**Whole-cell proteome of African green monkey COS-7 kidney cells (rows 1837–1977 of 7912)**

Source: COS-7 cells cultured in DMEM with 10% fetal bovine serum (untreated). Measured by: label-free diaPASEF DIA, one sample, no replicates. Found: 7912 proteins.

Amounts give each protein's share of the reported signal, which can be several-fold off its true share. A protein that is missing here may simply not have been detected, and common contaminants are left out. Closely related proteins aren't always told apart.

1837. General vesicular transport factor p115 (USO1)  94 ppm
1838. Ribosome-recycling factor, mitochondrial (MRRF)  94 ppm
1839. procollagen-proline 4-dioxygenase (P4HA2)  94 ppm
1840. Argininosuccinate synthase (A0A0D9RVN8)  94 ppm
1841. Sorting nexin-27 (SNX27)  94 ppm
1842. Cleavage stimulation factor subunit 2 (CSTF2)  94 ppm
1843. Drebrin-like protein (DBNL)  94 ppm
1844. DNA-directed RNA polymerase (POLRMT)  94 ppm
1845. Microfibril associated protein 1 (MFAP1)  94 ppm
1846. Ribosome biogenesis protein WDR12 (WDR12)  94 ppm
1847. Ubiquitin-like protein 4A (UBL4A)  94 ppm
1848. ATP-dependent zinc metalloprotease YME1L1 (YME1L1)  94 ppm
1849. Family with sequence similarity 50 member A (FAM50A)  93 ppm
1850. Isochorismatase domain-containing protein 1 (ISOC1)  93 ppm
1851. Serine--tRNA ligase, mitochondrial (SARS2)  93 ppm
1852. ADP-sugar pyrophosphatase (NUDT5)  93 ppm
1853. PBX homeobox interacting protein 1 (PBXIP1)  93 ppm
1854. Queuosine 5'-phosphate N-glycosylase/hydrolase (QNG1)  93 ppm
1855. BMS1 ribosome biogenesis factor (BMS1)  93 ppm
1856. Casein kinase II subunit alpha (CSNK2A2)  93 ppm
1857. ADP-ribosylation factor-like protein 8B (ARL8B)  93 ppm
1858. Small ribosomal subunit protein uS5m (MRPS5)  93 ppm
1859. Myelin expression factor 2 (MYEF2)  93 ppm
1860. Phosphatidylinositol transfer protein beta isoform (PITPNB)  93 ppm
1861. Low-density lipoprotein receptor (LDLR)  93 ppm
1862. WD40 repeat-containing protein SMU1 (A0A0D9SE10)  93 ppm
1863. Nucleolar and spindle associated protein 1 (NUSAP1)  93 ppm
1864. Probable ATP-dependent RNA helicase DDX52 (DDX52)  93 ppm
1865. NADH dehydrogenase [ubiquinone] 1 alpha subcomplex assembly factor 3 (NDUFAF3)  93 ppm
1866. E2 ubiquitin-conjugating enzyme (UBE2D1)  93 ppm
1867. RNA helicase (EIF4A2)  93 ppm
1868. Jupiter microtubule associated homolog 1 (JPT1)  92 ppm
1869. E3 ubiquitin-protein ligase TRIM56 (TRIM56)  92 ppm
1870. NADPH:adrenodoxin oxidoreductase, mitochondrial (FDXR)  92 ppm
1871. La-related protein 7 (LARP7)  92 ppm
1872. 2',5'-phosphodiesterase 12 (PDE12)  92 ppm
1873. Bifunctional 3'-phosphoadenosine 5'-phosphosulfate synthase 1 (PAPSS1)  92 ppm
1874. U3 small nucleolar RNA-associated protein 18 homolog (UTP18)  92 ppm
1875. Cytochrome c oxidase subunit 7A2-like, mitochondrial (A0A0D9RJK8)  92 ppm
1876. Mothers against decapentaplegic homolog (SMAD5)  92 ppm
1877. Pre-mRNA 3'-end-processing factor FIP1 (A0A0D9QY57)  92 ppm
1878. Surfeit 2 (SURF2)  92 ppm
1879. Cleavage and polyadenylation specific factor 3 (CPSF3)  92 ppm
1880. KN motif and ankyrin repeat domain-containing protein 2 (KANK2)  92 ppm
1881. Myc box-dependent-interacting protein 1 (BIN1)  91 ppm
1882. non-specific serine/threonine protein kinase (CSNK1D)  91 ppm
1883. Crk-like protein (CRKL)  91 ppm
1884. U8 snoRNA-decapping enzyme (NUDT16)  91 ppm
1885. Nuclear cap-binding protein subunit 1 (NCBP1)  91 ppm
1886. inorganic diphosphatase (PPA2)  91 ppm
1887. Transmembrane 9 superfamily member (TM9SF2)  91 ppm
1888. 5'-AMP-activated protein kinase catalytic subunit alpha-1 (PRKAA1)  91 ppm
1889. Kynurenine--oxoglutarate transaminase 3 (KYAT3)  91 ppm
1890. Heme oxygenase 1 (HMOX1)  91 ppm
1891. Exocyst complex component 5 (EXOC5)  91 ppm
1892. STING ER exit protein (STEEP1)  91 ppm
1893. Target of EGR1 protein 1 (TOE1)  91 ppm
1894. ATP-dependent RNA helicase DDX54 (DDX54)  91 ppm
1895. Methionine aminopeptidase (METAP1)  91 ppm
1896. Replication factor C subunit 1 (RFC1)  91 ppm
1897. Endophilin-B1 (SH3GLB1)  91 ppm
1898. NECAP endocytosis associated 2 (NECAP2)  91 ppm
1899. Signal recognition particle 54 kDa protein (SRP54)  90 ppm
1900. Beta-hexosaminidase (HEXA)  90 ppm
1901. SWI/SNF related, matrix associated, actin dependent regulator of chromatin, subfamily a, member 1 (SMARCA1)  90 ppm
1902. E3 ubiquitin/ISG15 ligase TRIM25 (TRIM25)  90 ppm
1903. Vesicle-fusing ATPase (NSF)  90 ppm
1904. CRK proto-oncogene, adaptor protein (CRK)  90 ppm
1905. ATP synthase peripheral stalk subunit F6, mitochondrial (ATP5PF)  90 ppm
1906. NADH dehydrogenase [ubiquinone] 1 alpha subcomplex subunit 12 (NDUFA12)  90 ppm
1907. U6 small nuclear RNA (adenine-(43)-N(6))-methyltransferase (METTL16)  90 ppm
1908. Proteasome subunit beta (PSMB7)  90 ppm
1909. SAFB-like transcription modulator (SLTM)  90 ppm
1910. PDZ and LIM domain 5 (PDLIM5)  90 ppm
1911. Beta-centractin (ACTR1B)  90 ppm
1912. Laminin subunit gamma-1 (LAMC1)  90 ppm
1913. PTTG1 interacting protein (PTTG1IP)  90 ppm
1914. Cyclin-dependent kinase 9 (CDK9)  90 ppm
1915. Chromosome 9 open reading frame 78 (C9orf78)  90 ppm
1916. Pleckstrin homology-like domain family B member 1 (PHLDB1)  90 ppm
1917. Spermatid perinuclear RNA-binding protein (STRBP)  90 ppm
1918. Transmembrane protein 59 (TMEM59)  90 ppm
1919. Ran-binding protein 6 (RANBP6)  90 ppm
1920. Wiskott-Aldrich syndrome protein family member (WASF2)  90 ppm
1921. Acetyl-CoA carboxylase 1 (ACACA)  89 ppm
1922. Dihydropyrimidinase-related protein 5 (DPYSL5)  89 ppm
1923. Endoribonuclease LACTB2 (LACTB2)  89 ppm
1924. ubiquitinyl hydrolase 1 (OTUD6B)  89 ppm
1925. Sorting nexin (SNX5)  89 ppm
1926. NADP-retinol dehydrogenase (RDH11)  89 ppm
1927. SEC24 homolog A, COPII coat complex component (SEC24A)  89 ppm
1928. NADH dehydrogenase [ubiquinone] 1 alpha subcomplex subunit 5 (NDUFA5)  89 ppm
1929. Proline and serine rich 2 (PROSER2)  89 ppm
1930. Peroxisomal bifunctional enzyme (EHHADH)  89 ppm
1931. Translation initiation factor eIF2B subunit gamma (EIF2B3)  89 ppm
1932. Coronin (CORO7)  89 ppm
1933. Centromere protein V (CENPV)  89 ppm
1934. small monomeric GTPase (RAB5A)  89 ppm
1935. Astrocytic phosphoprotein PEA-15 (PEA15)  89 ppm
1936. ORM1-like protein (ORMDL2)  89 ppm
1937. Uridine phosphorylase (UPP1)  89 ppm
1938. E3 ubiquitin-protein ligase HUWE1 (HUWE1)  89 ppm
1939. Utrophin (UTRN)  88 ppm
1940. cAMP-dependent protein kinase catalytic subunit alpha (PRKACA)  88 ppm
1941. Cytochrome b-c1 complex subunit 6 (A0A0D9S9I7)  88 ppm
1942. Cystatin C (CST3)  88 ppm
1943. Voltage-gated potassium channel subunit beta-2 (KCNAB2)  88 ppm
1944. NEDD8-activating enzyme E1 regulatory subunit (NAE1)  88 ppm
1945. WD repeat-containing protein 58 (THOC6)  88 ppm
1946. GTPase-activating protein and VPS9 domain-containing protein 1 (GAPVD1)  88 ppm
1947. Protein tweety homolog (TTYH3)  88 ppm
1948. Estradiol 17-beta-dehydrogenase 11 (HSD17B11)  88 ppm
1949. Tubulin-specific chaperone A (A0A0D9SAW4)  88 ppm
1950. Developmentally-regulated GTP-binding protein 2 (DRG2)  88 ppm
1951. Heat shock protein beta-8 (HSPB8)  88 ppm
1952. RNA binding protein, mRNA processing factor (RBPMS)  88 ppm
1953. G protein subunit alpha 13 (GNA13)  88 ppm
1954. E2 ubiquitin-conjugating enzyme (CDC34)  88 ppm
1955. Delta(3,5)-Delta(2,4)-dienoyl-CoA isomerase, mitochondrial (ECH1)  88 ppm
1956. Malic enzyme (ME1)  87 ppm
1957. Actin-related protein 2/3 complex subunit 5 (ARPC5L)  87 ppm
1958. Dehydrogenase/reductase SDR family member 1 (DHRS1)  87 ppm
1959. Parafibromin (CDC73)  87 ppm
1960. Sec1 family domain-containing protein 1 (SCFD1)  87 ppm
1961. Heterogeneous nuclear ribonucleoprotein H2 (HNRNPH2)  87 ppm
1962. Superkiller complex protein 2 (SKIC2)  87 ppm
1963. Rae1 protein homolog (RAE1)  87 ppm
1964. Golgi SNAP receptor complex member 1 (GOSR1)  87 ppm
1965. DNA repair protein XRCC1 (XRCC1)  87 ppm
1966. NADH dehydrogenase [ubiquinone] 1 alpha subcomplex subunit 10, mitochondrial (NDUFA10)  87 ppm
1967. Large ribosomal subunit protein uL10m (MRPL10)  87 ppm
1968. Glucosylceramidase (GBA1)  87 ppm
1969. Translation initiation factor eIF2B subunit alpha (EIF2B1)  87 ppm
1970. GIPC PDZ domain containing family member 1 (GIPC1)  87 ppm
1971. Glutamate--cysteine ligase regulatory subunit (GCLM)  87 ppm
1972. Ubiquitin carboxyl-terminal hydrolase (USP8)  87 ppm
1973. Isocitrate dehydrogenase (IDH1)  87 ppm
1974. KIF-binding protein (KIFBP)  87 ppm
1975. Glutathione S-transferase 3, mitochondrial (MGST3)  87 ppm
1976. SWI/SNF related, matrix associated, actin dependent regulator of chromatin, subfamily d, member 2 (SMARCD2)  87 ppm
1977. AP-3 complex subunit mu-1 (AP3M1)  87 ppm